Title: Proteins in the 6,000 g pellet of Saccharomyces cerevisiae spheroplast lysate (1 to 502 of 4019)

Lysate from zymolyase-generated yeast spheroplasts was cleared of unbroken cells and of the 1,000 g and 3,000 g pellets, then centrifuged at 6,000 g for 15 min. This pellet is one step in a differential centrifugation series used to profile organelles in unstressed, glucose-grown cells.

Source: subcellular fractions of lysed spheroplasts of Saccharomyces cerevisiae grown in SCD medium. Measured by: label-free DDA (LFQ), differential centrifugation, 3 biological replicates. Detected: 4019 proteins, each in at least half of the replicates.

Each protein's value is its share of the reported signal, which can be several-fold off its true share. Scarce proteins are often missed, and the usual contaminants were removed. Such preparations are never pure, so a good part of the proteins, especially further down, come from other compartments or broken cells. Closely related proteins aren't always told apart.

1. TEF1; 2.3%, usual location: cytoplasm and cytoskeleton
2. PMA1/PMA2; 2%, usual location: cell membrane
3. TDH3; 1.5%, usual location: cytoplasm and mitochondrion
4. PDC1; 0.96%, usual location: cytoplasm and nucleus
5. ENO2; 0.82%, usual location: cytoplasm
6. RPL4A; 0.8%, usual location: cytoplasm and nucleus
7. RPS31; 0.74%, usual location: cytoplasm and nucleus
8. ZEO1; 0.65%, usual location: cell membrane
9. SSB1; 0.64%, usual location: cytoplasm
10. HTB2; 0.63%, usual location: nucleus and chromosome
11. KAR2; 0.59%, usual location: endoplasmic reticulum
12. PGK1; 0.56%, usual location: cytoplasm and mitochondrion
13. FBA1; 0.55%
14. PDI1; 0.55%, usual location: endoplasmic reticulum
15. CDC19; 0.54%
16. RPL13B; 0.53%, usual location: cytoplasm
17. GAS1; 0.53%, usual location: cell membrane and secreted
18. ADH1; 0.5%, usual location: cytoplasm
19. HYP2; 0.5%, usual location: cytoplasm
20. RPL20B/RPL20A; 0.45%, usual location: cytoplasm
21. SSA2; 0.44%, usual location: cytoplasm and secreted
22. RPS2; 0.43%, usual location: cytoplasm and nucleus
23. TY1B-PR1; 0.43%, usual location: cytoplasm and nucleus
24. RPL8B; 0.42%, usual location: cytoplasm
25. ILV5; 0.42%, usual location: mitochondrion
26. RPL17B; 0.41%, usual location: cytoplasm
27. RPS7A; 0.39%, usual location: cytoplasm and nucleus
28. RPL3; 0.39%, usual location: cytoplasm
29. YEF3; 0.39%, usual location: cytoplasm and cytosol
30. IMD4; 0.39%, usual location: cytoplasm
31. RPL1B/RPL1A; 0.38%, usual location: cytoplasm
32. RPS3; 0.38%, usual location: cytoplasm
33. SSS1; 0.36%, usual location: endoplasmic reticulum
34. PHO88; 0.36%, usual location: endoplasmic reticulum and mitochondrion
35. RPL5; 0.35%, usual location: cytoplasm and nucleus
36. RPL31A; 0.35%, usual location: cytoplasm
37. RPS8B/RPS8A; 0.34%, usual location: cytoplasm
38. RPS27B/RPS27A; 0.34%, usual location: cytoplasm
39. RPP0; 0.34%, usual location: cytoplasm
40. RPS12; 0.33%, usual location: cytoplasm
41. RPS0B; 0.33%, usual location: cytoplasm
42. ERG11; 0.33%, usual location: endoplasmic reticulum
43. RPL11A; 0.33%, usual location: cytoplasm and nucleus
44. RPL26B; 0.33%, usual location: cytoplasm
45. RPL27A/RPL27B; 0.33%, usual location: cytoplasm
46. RPL9A; 0.33%, usual location: cytoplasm
47. RPS16B/RPS16A; 0.32%, usual location: cytoplasm
48. RPP2A; 0.32%, usual location: cytoplasm
49. RPS18B/RPS18A; 0.32%, usual location: cytoplasm
50. VPH1; 0.32%, usual location: vacuole
51. RPL25; 0.31%, usual location: cytoplasm
52. CDS1; 0.31%, usual location: endoplasmic reticulum and cytoplasmic vesicle
53. HTA2/HTA1; 0.31%, usual location: nucleus and chromosome
54. RPL12B/RPL12A; 0.3%, usual location: cytoplasm
55. RPL32; 0.3%, usual location: cytoplasm
56. RPL35B/RPL35A; 0.29%, usual location: cytoplasm
57. TSC13; 0.29%, usual location: endoplasmic reticulum
58. RPS1A; 0.29%, usual location: cytoplasm
59. RPL6B; 0.28%, usual location: cytoplasm
60. RPS6B/RPS6A; 0.28%, usual location: cytoplasm and nucleus
61. RPL2B/RPL2A; 0.28%, usual location: cytoplasm
62. RPS4B/RPS4A; 0.28%, usual location: cytoplasm
63. RPS10A/RPS10B; 0.28%, usual location: cytoplasm
64. RPL7B; 0.27%, usual location: cytoplasm
65. RPL15A; 0.26%, usual location: cytoplasm
66. RPS14A; 0.26%, usual location: cytoplasm and nucleus
67. RPS15; 0.26%, usual location: cytoplasm
68. RPL21A; 0.26%, usual location: cytoplasm
69. TIF1; 0.26%, usual location: cytoplasm
70. VMA6; 0.25%, usual location: vacuole
71. RPS19B/RPS19A; 0.25%, usual location: cytoplasm
72. HSP60; 0.25%, usual location: mitochondrion
73. MRH1; 0.25%, usual location: cell membrane and mitochondrion
74. RPL14B/RPL14A; 0.25%, usual location: cytoplasm
75. ASC1; 0.25%, usual location: cytoplasm
76. PET9; 0.25%, usual location: mitochondrion
77. STM1; 0.25%, usual location: cytoplasm and nucleus
78. RTN1; 0.24%, usual location: endoplasmic reticulum
79. ATP2; 0.24%, usual location: mitochondrion
80. EFT1; 0.24%, usual location: cytoplasm
81. RPS20; 0.24%, usual location: cytoplasm
82. RPL30; 0.24%, usual location: cytoplasm
83. NSI1; 0.24%, usual location: nucleus and nucleolus
84. RPS13; 0.24%, usual location: cytoplasm
85. SSC1; 0.23%, usual location: mitochondrion
86. RPS24B/RPS24A; 0.23%, usual location: cytoplasm
87. RPP1A; 0.23%, usual location: cytoplasm
88. SCS2; 0.23%, usual location: endoplasmic reticulum and nucleus
89. RPS5; 0.23%, usual location: cytoplasm
90. RPS11B/RPS11A; 0.23%, usual location: cytoplasm
91. EFB1; 0.23%
92. RPL22A; 0.23%, usual location: cytoplasm
93. ERG2; 0.23%, usual location: endoplasmic reticulum
94. GPM1; 0.23%, usual location: cytoplasm and mitochondrion
95. TDH2; 0.22%, usual location: cytoplasm
96. APE3; 0.22%, usual location: vacuole
97. RPS25A/RPS25B; 0.22%, usual location: cytoplasm
98. RPL28; 0.22%, usual location: cytoplasm
99. PAB1; 0.22%, usual location: cytoplasm and nucleus
100. TPI1; 0.22%
101. SBP1; 0.22%, usual location: cytoplasm and nucleus
102. RPL18B/RPL18A; 0.22%, usual location: cytoplasm
103. RPP2B; 0.22%, usual location: cytoplasm
104. PYK2; 0.21%
105. RPL19B/RPL19A; 0.21%, usual location: cytoplasm
106. PIL1; 0.21%, usual location: lipid droplet
107. RPS21B; 0.21%, usual location: cytoplasm
108. VMA1; 0.21%, usual location: vacuole
109. RPS17B/RPS17A; 0.21%, usual location: cytoplasm
110. CYB5; 0.21%, usual location: endoplasmic reticulum and microsome membrane
111. BMH1; 0.2%
112. RPL33A; 0.2%, usual location: cytoplasm
113. RPS22B/RPS22A; 0.2%, usual location: cytoplasm
114. RPL36B; 0.19%, usual location: cytoplasm
115. POR1; 0.19%, usual location: mitochondrion
116. RPL7A; 0.19%, usual location: cytoplasm
117. RPS28B; 0.19%, usual location: cytoplasm
118. HHF1; 0.19%, usual location: nucleus and chromosome
119. RHO1; 0.19%, usual location: cell membrane and endosome membrane
120. RPS26A; 0.19%, usual location: cytoplasm
121. YHB1; 0.19%, usual location: cytoplasm
122. ERG6; 0.19%, usual location: microsome and mitochondrion
123. NOP1; 0.19%, usual location: nucleus and nucleolus
124. RPS23B/RPS23A; 0.18%, usual location: cytoplasm
125. ACT1; 0.18%, usual location: cytoplasm and cytoskeleton
126. RPL10; 0.18%, usual location: cytoplasm
127. NOP56; 0.17%, usual location: nucleus and nucleolus
128. ERG9; 0.17%, usual location: endoplasmic reticulum and microsome
129. ELO3; 0.17%, usual location: endoplasmic reticulum
130. AAC1; 0.17%, usual location: mitochondrion
131. NSP1; 0.17%, usual location: nucleus and nuclear pore complex
132. RPL34A/RPL34B; 0.17%, usual location: cytoplasm
133. RPS9B; 0.16%, usual location: cytoplasm and nucleus
134. IMD3; 0.16%, usual location: cytoplasm
135. RPL42B/RPL42A; 0.16%, usual location: cytoplasm
136. RPL38; 0.16%, usual location: cytoplasm
137. VMA2; 0.16%, usual location: vacuole
138. CBF5; 0.16%, usual location: nucleus and nucleolus
139. FKS1; 0.15%, usual location: mitochondrion and cell membrane
140. TMA19; 0.15%, usual location: cytoplasm and cytoskeleton
141. PMT2; 0.15%, usual location: endoplasmic reticulum
142. SAH1; 0.15%
143. ILV3; 0.15%, usual location: mitochondrion
144. SNU13; 0.15%, usual location: nucleus and nucleolus
145. RPL16B; 0.14%, usual location: cytoplasm
146. ECM33; 0.14%, usual location: cell membrane and secreted
147. CPR5; 0.14%, usual location: endoplasmic reticulum
148. RPP1B; 0.14%, usual location: cytoplasm
149. RPL23B/RPL23A; 0.14%, usual location: cytoplasm
150. ATP1; 0.14%, usual location: mitochondrion
151. SSH1; 0.14%, usual location: endoplasmic reticulum
152. VMA3; 0.14%, usual location: vacuole
153. MRT4; 0.14%, usual location: nucleus and nucleolus
154. HSC82; 0.14%, usual location: cytoplasm and mitochondrion
155. DED1; 0.14%, usual location: cytoplasm
156. RPS1B; 0.14%, usual location: cytoplasm
157. PEP4; 0.13%, usual location: vacuole
158. BAT1; 0.13%, usual location: mitochondrion
159. SEC63; 0.13%, usual location: endoplasmic reticulum and nucleus
160. MIR1; 0.13%, usual location: mitochondrion
161. ACC1; 0.13%, usual location: cytoplasm and endoplasmic reticulum
162. DPM1; 0.13%, usual location: endoplasmic reticulum
163. GAR1; 0.13%, usual location: nucleus and nucleolus
164. YPT1; 0.13%, usual location: endoplasmic reticulum and Golgi
165. NOP58; 0.13%, usual location: nucleus and nucleolus
166. SPF1; 0.13%, usual location: endoplasmic reticulum
167. HMO1; 0.12%, usual location: nucleus and nucleolus
168. ERG26; 0.12%, usual location: endoplasmic reticulum
169. YPT7; 0.12%, usual location: late endosome and vacuole
170. ILV6; 0.12%, usual location: mitochondrion
171. OLE1; 0.12%, usual location: endoplasmic reticulum
172. ERG1; 0.12%, usual location: microsome membrane and endoplasmic reticulum
173. ERG4; 0.12%, usual location: endoplasmic reticulum
174. CBR1; 0.12%, usual location: mitochondrion
175. SEC72; 0.12%, usual location: cytoplasm
176. AHP1; 0.12%, usual location: cytoplasm
177. YDJ1; 0.12%, usual location: cytoplasm and perinuclear region
178. SCP160; 0.12%, usual location: endoplasmic reticulum and nucleus
179. EGD1; 0.12%, usual location: cytoplasm and nucleus
180. EGD2; 0.12%, usual location: cytoplasm and nucleus
181. VAC8; 0.12%, usual location: vacuole
182. EPL1; 0.12%, usual location: nucleus
183. CPR3; 0.12%, usual location: mitochondrion
184. CPR1; 0.11%, usual location: cytoplasm and nucleus
185. RPL6A; 0.11%, usual location: cytoplasm
186. LCB1; 0.11%, usual location: cytoplasm and endoplasmic reticulum
187. TEF4; 0.11%, usual location: cytoplasm
188. REE1; 0.11%, usual location: cytoplasm
189. PGI1; 0.11%, usual location: cytoplasm and cytosol
190. SUP35; 0.11%, usual location: cytoplasm
191. STE24; 0.11%, usual location: endoplasmic reticulum
192. RPS29B; 0.11%, usual location: cytoplasm
193. ACO1; 0.11%, usual location: mitochondrion and cytoplasm
194. SUB2; 0.11%, usual location: nucleus
195. MFT1; 0.11%, usual location: nucleus
196. SSB2; 0.11%, usual location: cytoplasm
197. ERG25; 0.11%, usual location: endoplasmic reticulum
198. YOP1; 0.1%, usual location: endoplasmic reticulum and Golgi
199. EHT1; 0.1%
200. RPL16A; 0.1%, usual location: cytoplasm
201. KES1; 0.1%, usual location: cytoplasm and Golgi
202. ELO2; 0.1%, usual location: endoplasmic reticulum
203. ERV25; 0.1%, usual location: endoplasmic reticulum and Golgi
204. RPL33B; 0.1%, usual location: cytoplasm
205. UGP1; 0.1%
206. HMG1; 0.1%, usual location: endoplasmic reticulum and nucleus
207. ILV2; 0.1%, usual location: mitochondrion
208. FAA1; 0.1%, usual location: lipid droplet and cell membrane
209. PMT1; 0.1%, usual location: endoplasmic reticulum
210. ERG3; 0.1%, usual location: endoplasmic reticulum
211. CDC33; 0.1%, usual location: cytoplasm and nucleus
212. ZRC1; 0.1%, usual location: vacuole
213. HSP10; 0.099%, usual location: mitochondrion
214. EMP24; 0.099%, usual location: endoplasmic reticulum and Golgi
215. GET3; 0.099%, usual location: cytoplasm and endoplasmic reticulum
216. YNR021W; 0.098%, usual location: endoplasmic reticulum
217. PMT4; 0.097%, usual location: endoplasmic reticulum
218. RPS30B/RPS30A; 0.097%, usual location: cytoplasm
219. SAC1; 0.095%, usual location: endoplasmic reticulum and Golgi
220. WBP1; 0.094%, usual location: endoplasmic reticulum
221. GPP1; 0.092%, usual location: cytoplasm and nucleus
222. RPS7B; 0.091%, usual location: cytoplasm and nucleus
223. RPL4B; 0.091%, usual location: cytoplasm and nucleus
224. MET6; 0.09%
225. IDP1; 0.089%, usual location: mitochondrion
226. NHP2; 0.089%, usual location: nucleus and nucleolus
227. GND1; 0.089%, usual location: cytoplasm
228. ARG5,6; 0.088%, usual location: mitochondrion
229. PGA2; 0.087%, usual location: endoplasmic reticulum and nucleus
230. NSR1; 0.087%, usual location: nucleus and nucleolus
231. CCW14; 0.087%, usual location: secreted and cell wall
232. CDC42; 0.086%, usual location: cell membrane
233. IRC20; 0.086%, usual location: nucleus
234. YBT1; 0.086%, usual location: vacuole
235. RPN6; 0.086%
236. HXT3; 0.085%, usual location: membrane
237. HOM2; 0.084%, usual location: cytoplasm and cytosol
238. GSF2; 0.084%, usual location: endoplasmic reticulum
239. OST1; 0.084%, usual location: endoplasmic reticulum
240. MMF1; 0.084%, usual location: mitochondrion
241. NCP1; 0.083%, usual location: endoplasmic reticulum and mitochondrion
242. ERP2; 0.083%, usual location: endoplasmic reticulum
243. ERV14; 0.083%, usual location: endoplasmic reticulum and Golgi
244. EXP1; 0.083%, usual location: endoplasmic reticulum and cytoplasmic vesicle
245. IFA38; 0.082%, usual location: endoplasmic reticulum
246. RPL24A; 0.082%, usual location: cytoplasm
247. YPT32; 0.081%, usual location: Golgi
248. FPR2; 0.081%, usual location: endoplasmic reticulum
249. PDB1; 0.081%, usual location: mitochondrion
250. RPS0A; 0.081%, usual location: cytoplasm
251. RPL43B/RPL43A; 0.081%, usual location: cytoplasm
252. SEC4; 0.08%, usual location: cytoplasmic vesicle and secretory vesicle membrane
253. RPS29A; 0.079%, usual location: cytoplasm
254. TOM40; 0.079%, usual location: mitochondrion
255. RPL24B; 0.079%, usual location: cytoplasm
256. MBF1; 0.079%, usual location: cytoplasm and nucleus
257. UTP20; 0.078%, usual location: cytoplasm and nucleus
258. UTP4; 0.078%, usual location: nucleus and nucleolus
259. VTC4; 0.078%, usual location: vacuole and cytoplasm
260. ADO1; 0.078%
261. ERP1; 0.077%, usual location: endoplasmic reticulum
262. PRI1; 0.077%
263. SSM4; 0.077%, usual location: endoplasmic reticulum and nucleus
264. VMA7; 0.077%, usual location: vacuole
265. SOD1; 0.076%, usual location: cytoplasm and mitochondrion
266. RPL37A; 0.076%, usual location: cytoplasm
267. MAK21; 0.075%, usual location: nucleus and nucleolus
268. DFM1; 0.074%, usual location: endoplasmic reticulum
269. SAR1; 0.074%, usual location: cytoplasmic vesicle and copii-coated vesicle membrane
270. KAP95; 0.074%, usual location: cytoplasm and nucleus
271. FAS1; 0.073%
272. BFR1; 0.073%
273. LSP1; 0.073%, usual location: cytoplasm and cell cortex
274. SSO2; 0.073%, usual location: membrane
275. HXK2; 0.072%
276. TSA1; 0.072%, usual location: cytoplasm
277. TOS1; 0.071%, usual location: secreted and cell wall
278. NIC96; 0.071%, usual location: nucleus and nuclear pore complex
279. SSE1; 0.07%, usual location: cytoplasm
280. RFT1; 0.07%, usual location: endoplasmic reticulum
281. ATP16; 0.07%, usual location: mitochondrion
282. SBH2; 0.069%, usual location: endoplasmic reticulum
283. UTR2; 0.069%, usual location: secreted and cell wall
284. TRA1; 0.069%, usual location: nucleus
285. NUP188; 0.069%, usual location: nucleus and nuclear pore complex
286. TOM22; 0.069%, usual location: mitochondrion
287. ATP5; 0.069%, usual location: mitochondrion
288. UTP9; 0.068%, usual location: nucleus and nucleolus
289. RRP5; 0.068%, usual location: nucleus and nucleolus
290. SRO9; 0.068%, usual location: cytoplasm
291. ERG5; 0.068%, usual location: endoplasmic reticulum
292. SEC17; 0.068%, usual location: membrane
293. TIF4631; 0.068%, usual location: cytoplasm and p-body
294. RBG1; 0.068%, usual location: cytoplasm
295. CDC10; 0.067%, usual location: membrane and bud neck
296. ALD6; 0.066%, usual location: cytoplasm
297. CHO1; 0.066%, usual location: microsome membrane and endoplasmic reticulum
298. PSA1; 0.066%, usual location: cytoplasm
299. SHM1; 0.066%, usual location: mitochondrion
300. HHO1; 0.065%, usual location: nucleus and chromosome
301. CDC3; 0.065%, usual location: membrane and bud neck
302. RPL21B; 0.065%, usual location: cytoplasm
303. GSP1; 0.065%, usual location: nucleus
304. TIF3; 0.065%
305. PST2; 0.064%, usual location: secreted
306. HHT1; 0.064%, usual location: nucleus and chromosome
307. VPS1; 0.064%, usual location: cytoplasm and cytoskeleton
308. POM152; 0.064%, usual location: nucleus and nuclear pore complex
309. RIM1; 0.063%, usual location: mitochondrion
310. CDC48; 0.063%, usual location: microsome and endoplasmic reticulum
311. NAN1; 0.063%, usual location: nucleus and nucleolus
312. LEU9; 0.063%, usual location: mitochondrion
313. NUP57; 0.062%, usual location: nucleus and nuclear pore complex
314. VMA4; 0.062%, usual location: vacuole
315. SEC61; 0.062%, usual location: endoplasmic reticulum
316. EMC1; 0.061%, usual location: endoplasmic reticulum
317. SCS7; 0.061%, usual location: endoplasmic reticulum
318. RPL8A; 0.061%, usual location: cytoplasm
319. SBH1; 0.061%, usual location: endoplasmic reticulum
320. SHR3; 0.061%, usual location: endoplasmic reticulum
321. COX4; 0.061%, usual location: mitochondrion
322. YCF1; 0.06%, usual location: vacuole
323. COT1; 0.06%, usual location: vacuole
324. KRS1; 0.06%, usual location: cytoplasm
325. SSD1; 0.06%
326. ERG28; 0.06%, usual location: endoplasmic reticulum
327. SSZ1; 0.06%, usual location: cytoplasm
328. ACP1; 0.059%, usual location: mitochondrion
329. NPL3; 0.059%, usual location: cytoplasm and nucleus
330. TCP1; 0.059%, usual location: cytoplasm
331. LEU4; 0.059%, usual location: cytoplasm and mitochondrion
332. ATP14; 0.059%, usual location: mitochondrion
333. SSA1; 0.058%, usual location: cytoplasm and secreted
334. ALD5; 0.058%, usual location: mitochondrion
335. TIF6; 0.058%, usual location: cytoplasm and nucleus
336. NDC1; 0.058%, usual location: nucleus and nuclear pore complex
337. MDJ1; 0.057%, usual location: mitochondrion
338. SIS1; 0.057%, usual location: cytoplasm and nucleus
339. YBR126W-A; 0.057%, usual location: endoplasmic reticulum and membrane
340. QCR2; 0.057%, usual location: mitochondrion
341. PHO86; 0.057%, usual location: membrane
342. IPP1; 0.057%, usual location: cytoplasm
343. RPO26; 0.057%, usual location: cytoplasm and nucleus
344. PGA3; 0.056%, usual location: cell membrane and endoplasmic reticulum
345. GGC1; 0.056%, usual location: mitochondrion
346. PMC1; 0.056%, usual location: vacuole
347. IME4; 0.056%, usual location: cytoplasm and nucleus
348. SAM2; 0.056%
349. ATP7; 0.056%, usual location: mitochondrion
350. CMD1; 0.056%, usual location: cytoplasm and cytoskeleton
351. ERP4; 0.056%, usual location: endoplasmic reticulum
352. IDH2; 0.055%, usual location: mitochondrion
353. DPL1; 0.055%, usual location: endoplasmic reticulum
354. OLA1; 0.055%, usual location: cytoplasm
355. YGR126W; 0.055%
356. LCB2; 0.055%, usual location: cytoplasm and endoplasmic reticulum
357. CRN1; 0.055%
358. NUP116; 0.055%, usual location: nucleus and nuclear pore complex
359. FET3; 0.054%, usual location: cell membrane
360. SMC3; 0.054%, usual location: nucleus and chromosome
361. HOM6; 0.054%
362. SHE10; 0.054%, usual location: mitochondrion
363. SHM2; 0.053%, usual location: cytoplasm
364. CHO2; 0.053%, usual location: endoplasmic reticulum
365. ARG1; 0.053%, usual location: cytoplasm
366. NOP10; 0.053%, usual location: nucleus and nucleolus
367. PHO8; 0.053%, usual location: vacuole and cytoplasm
368. VTC1; 0.053%, usual location: vacuole and cytoplasm
369. NUP157; 0.053%, usual location: nucleus and nuclear pore complex
370. YDR338C; 0.053%, usual location: membrane
371. YCP4; 0.053%, usual location: cytoplasm and membrane raft
372. ARG8; 0.052%, usual location: mitochondrion
373. ARP3; 0.052%, usual location: cytoplasm and cytoskeleton
374. MIS1; 0.052%, usual location: mitochondrion
375. LAT1; 0.052%, usual location: mitochondrion
376. FUR1; 0.051%
377. NDE1; 0.051%, usual location: mitochondrion
378. SRP21; 0.051%, usual location: cytoplasm and nucleus
379. GUS1; 0.051%, usual location: cytoplasm and mitochondrion
380. TUF1; 0.051%, usual location: mitochondrion
381. SEC23; 0.05%, usual location: cytoplasmic vesicle and copii-coated vesicle membrane
382. ERG27; 0.05%, usual location: endoplasmic reticulum and lipid droplet
383. NUP170; 0.05%, usual location: nucleus and nuclear pore complex
384. TOH1; 0.05%, usual location: cell membrane
385. SAM1; 0.05%
386. MDH3; 0.05%, usual location: peroxisome
387. TOM20; 0.049%, usual location: mitochondrion
388. YPT31; 0.049%, usual location: Golgi
389. MEX67; 0.049%, usual location: nucleus and cytoplasm
390. YRA1; 0.049%, usual location: nucleus
391. MPT5; 0.049%, usual location: cytoplasm
392. RPA34; 0.049%, usual location: nucleus and nucleolus
393. RPC40; 0.049%, usual location: nucleus and nucleolus
394. SEC62; 0.048%, usual location: endoplasmic reticulum
395. PFK1; 0.048%, usual location: cytoplasm and mitochondrion
396. RAS2; 0.048%, usual location: cell membrane
397. GAS5; 0.048%, usual location: secreted and cell wall
398. PHO91; 0.048%, usual location: vacuole
399. RHO5; 0.048%, usual location: membrane and mitochondrion
400. YKL100C; 0.048%, usual location: membrane and endoplasmic reticulum
401. TIM9; 0.048%, usual location: mitochondrion
402. CDC12; 0.047%, usual location: membrane and bud neck
403. RPA190; 0.047%, usual location: nucleus and nucleolus
404. YHM2; 0.047%, usual location: mitochondrion
405. VMA10; 0.047%, usual location: vacuole
406. SEC53; 0.047%, usual location: cytoplasm
407. EMC5; 0.047%, usual location: endoplasmic reticulum
408. PUB1; 0.047%, usual location: cytoplasm and nucleus
409. PET10; 0.047%, usual location: lipid droplet and membrane
410. IDH1; 0.047%, usual location: mitochondrion
411. AIM6; 0.047%
412. PFK2; 0.046%, usual location: cytoplasm and mitochondrion
413. PDA1; 0.046%, usual location: mitochondrion
414. RIP1; 0.046%, usual location: mitochondrion
415. ADH3; 0.046%, usual location: mitochondrion
416. COF1; 0.046%, usual location: cytoplasm and cytoskeleton
417. MSC7; 0.046%, usual location: endoplasmic reticulum
418. FAA4; 0.046%, usual location: lipid droplet
419. NCL1; 0.046%, usual location: nucleus and nucleolus
420. TRX1; 0.046%, usual location: nucleus and cytoplasm
421. GET2; 0.045%, usual location: endoplasmic reticulum and Golgi
422. MDH1; 0.045%, usual location: mitochondrion
423. TKL1; 0.045%
424. CRP1; 0.045%
425. SEC66; 0.045%, usual location: endoplasmic reticulum
426. SEC13; 0.045%, usual location: cytoplasmic vesicle and copii-coated vesicle membrane
427. SPC110; 0.045%, usual location: nucleus and cytoplasm
428. VTC2; 0.044%, usual location: vacuole and cytoplasm
429. MNN9; 0.044%, usual location: endoplasmic reticulum and Golgi
430. VPS16; 0.044%, usual location: cytoplasm and vacuole
431. KRE33; 0.044%, usual location: nucleus and nucleolus
432. RPS21A; 0.044%, usual location: cytoplasm
433. SSN3; 0.044%, usual location: nucleus
434. DYN2; 0.044%, usual location: cytoplasm and cytoskeleton
435. GDH1; 0.044%
436. NUP53; 0.043%, usual location: nucleus and nuclear pore complex
437. CCM1; 0.043%, usual location: mitochondrion
438. ABF2; 0.043%, usual location: mitochondrion and nucleus
439. NUP133; 0.043%, usual location: nucleus and nuclear pore complex
440. NUP49; 0.043%, usual location: nucleus and nuclear pore complex
441. FAS2; 0.043%
442. ATP4; 0.043%, usual location: mitochondrion
443. RPL37B; 0.043%, usual location: cytoplasm
444. SRP40; 0.042%
445. NCR1; 0.042%, usual location: vacuole
446. TY1A-PL/TY1A-LR2/TY1A-ER1/…; 0.042%, usual location: cytoplasm
447. CDC11; 0.042%, usual location: membrane and bud neck
448. BRX1; 0.042%, usual location: nucleus and nucleolus
449. HYR1; 0.042%, usual location: cytoplasm and mitochondrion
450. AAT2; 0.042%, usual location: cytoplasm and peroxisome
451. TY2B-C; 0.042%, usual location: cytoplasm and nucleus
452. HGH1; 0.042%
453. MAE1; 0.042%, usual location: mitochondrion
454. CPT1; 0.041%, usual location: microsome membrane and endoplasmic reticulum
455. SUI1; 0.041%
456. NOP2; 0.041%, usual location: nucleus and nucleolus
457. ILV1; 0.041%, usual location: mitochondrion
458. SLC1; 0.041%, usual location: lipid droplet
459. RNQ1; 0.041%, usual location: cytoplasm and nucleus
460. OST2; 0.041%, usual location: endoplasmic reticulum
461. NUP145; 0.041%, usual location: nucleus and nuclear pore complex
462. SUP45; 0.041%, usual location: cytoplasm
463. ARF1; 0.041%, usual location: Golgi
464. XRN1; 0.041%, usual location: cytoplasm and perinuclear region
465. SPC3; 0.041%, usual location: endoplasmic reticulum
466. SRP101; 0.04%, usual location: endoplasmic reticulum
467. HEK2; 0.04%, usual location: cytoplasm and p-body
468. RPC19; 0.04%, usual location: nucleus and nucleolus
469. ERO1; 0.04%, usual location: endoplasmic reticulum
470. TY1B-JR2; 0.04%, usual location: cytoplasm and nucleus
471. POM34; 0.04%, usual location: nucleus and nuclear pore complex
472. SAM3; 0.04%, usual location: membrane and endoplasmic reticulum
473. IDP3/IDP2; 0.04%
474. HXT1; 0.04%, usual location: membrane
475. RPA135; 0.04%, usual location: nucleus and nucleolus
476. CPS1; 0.04%, usual location: vacuole
477. MKT1; 0.04%, usual location: cytoplasm and cytosol
478. TOM70; 0.04%, usual location: mitochondrion
479. CWH41; 0.04%, usual location: endoplasmic reticulum
480. SMF3; 0.04%, usual location: vacuole and endoplasmic reticulum
481. NHP6A; 0.04%, usual location: nucleus and chromosome
482. COR1; 0.04%, usual location: mitochondrion
483. KRE6; 0.039%, usual location: Golgi
484. RHO3; 0.039%, usual location: cell membrane
485. RDI1; 0.039%, usual location: cytoplasm
486. MPD2; 0.039%, usual location: endoplasmic reticulum
487. CIT1; 0.039%, usual location: mitochondrion
488. TCB3; 0.039%, usual location: cell membrane and endoplasmic reticulum
489. PRP43; 0.039%, usual location: nucleus
490. GVP36; 0.039%, usual location: Golgi
491. RLI1; 0.039%, usual location: cytoplasm and nucleus
492. PEX25; 0.039%, usual location: peroxisome
493. SRP1; 0.039%, usual location: cytoplasm and perinuclear region
494. BGL2; 0.039%, usual location: secreted and cell wall
495. KRE2; 0.039%, usual location: Golgi
496. TOR1; 0.039%, usual location: cell membrane and vacuole
497. GDA1; 0.039%, usual location: Golgi
498. STT3; 0.038%, usual location: endoplasmic reticulum
499. RHO2; 0.038%, usual location: cell membrane
500. VPS41; 0.038%, usual location: vacuole
501. YPR063C; 0.038%, usual location: endoplasmic reticulum
502. NTF2; 0.038%, usual location: cytoplasm

ER proteins stand out, including the luminal chaperone KAR2 (BiP), protein disulfide-isomerase PDI1, the translocon subunit SSS1 and the sterol enzyme ERG11. The GPI-anchored glucanosyltransferase GAS1, plasma membrane ATPase and the vacuolar V-ATPase subunit VPH1 also rank high, which reflects a mixed membrane fraction.